## Zinc finger protein 410 (ZNF410), Homo sapiens

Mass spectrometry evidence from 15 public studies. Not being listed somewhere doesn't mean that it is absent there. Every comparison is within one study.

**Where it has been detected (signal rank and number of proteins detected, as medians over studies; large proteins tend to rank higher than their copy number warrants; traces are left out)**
• HEK293 cells: no. 5500 of 8200 (1 study)
• D283 Med cells: no. 6300 of 9600 (1 study)

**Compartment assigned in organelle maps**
• nucleus: NCI-H1568 cells, NCI-H1975 cells, NCI-H2009 cells, NCI-H727 cells, HEK293 cells
• nucleosol: HCC827 cells, MCF7 cells, NCI-H322 cells

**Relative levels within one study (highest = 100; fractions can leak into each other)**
• haematopoietic and lymphoid cancer cell lines 100, stomach cancer cell lines 67, bone cancer cell lines 64, esophagus cancer cell lines 60, down to thyroid cancer cells 27
• MDA-MB-453 cells 100, HCC1937 cells 71, MDA-MB-231 cells 68, SUM185PE cells 64, down to BT-549 cells 52

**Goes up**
• MG132 vs DMSO in complete medium, in human HEK293T cells: 2.5x (n=4)
• MLN4924 vs DMSO in complete medium, in human HEK293T cells: 1.8x (n=4)
• MG132 vs DMSO in cysteine-free medium, in human HEK293T cells: 3.3x (n=4)
• MLN4924 vs DMSO in cysteine-free medium, in human HEK293T cells: 1.6x (n=4)
• 8 uM Bortezomib (4 h) vs untreated, senescent cells, in human IMR90 lung fibroblasts: quantified only in Senescent + Bortezomib (n=4)
• large cell neuroendocrine carcinoma vs adenocarcinoma, in early-stage non-small cell lung cancer tumours: 1.3x (n=10)
• 3 nM carfilzomib (16 h) vs DMSO, in human OPM2 multiple myeloma cells: 1.4x (n=3)
• 5 uM brequinar (7 days) vs DMSO, in human PaTu-8902 pancreatic cancer cells: 1.4x (n=3)
• temozolomide for 6 days vs untreated, in human U251 glioblastoma cells under continuous temozolomide treatment: 4.2x (n=5)

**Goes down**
• differentiation for 10 days vs undifferentiated, wild type, in human SH-SY5Y neuroblastoma cells: quantified only in WT undifferentiated (n=3)

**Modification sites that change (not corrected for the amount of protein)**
• S370 phosphorylation (Q86VK4): 10% serum (10 min) vs untreated, in human cardiac myocytes (HCM) in culture: 3x higher (n=4)